**DPY30 (dpy-30 homolog (C. elegans)) in Equus caballus**

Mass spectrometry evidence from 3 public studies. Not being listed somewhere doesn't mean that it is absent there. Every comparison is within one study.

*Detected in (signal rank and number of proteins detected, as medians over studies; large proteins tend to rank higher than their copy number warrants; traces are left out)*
• endometrium | no. 1100 of 2000 (1 study)
• left atrium | no. 2300 of 3500 (2 studies, 1700 to 2900)
• right atrium | no. 2700 of 4800 (1 study)
• left ventricle | no. 2900 of 4500 (1 study)
• right ventricle | no. 3000 of 4600 (1 study)